MCH4 (Probable transporter MCH4) in Saccharomyces cerevisiae [Q08268]

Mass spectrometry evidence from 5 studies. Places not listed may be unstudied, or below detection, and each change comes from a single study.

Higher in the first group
whole-cell homogenate of Saccharomyces cerevisiae (strain SSY122) cells grown in SCD medium | 8 mM DTT (2 h) vs untreated | quantified only in DTT (n=3)

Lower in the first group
chromatin fraction of alpha-factor G1-arrested Saccharomyces cerevisiae cells | Zeocin vs untreated, in wild-type cells | 1.4x (n=3)
Saccharomyces cerevisiae BY4741 cells | 2 h glycerol at 37°C vs glucose, wild type | 1.6x (n=4)

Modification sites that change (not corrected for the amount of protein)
S71 phosphorylation (Q08268): Saccharomyces cerevisiae wild-type cells grown in synthetic dextrose complete medium | nitrogen starvation vs exponential growth, wild type | 2.6x higher (n=6)
T76 phosphorylation (Q08268): Saccharomyces cerevisiae cells grown in synthetic dextrose complete medium | rapamycin for 1 h vs untreated, in npr1 deletion cells | 1.7x higher (n=3)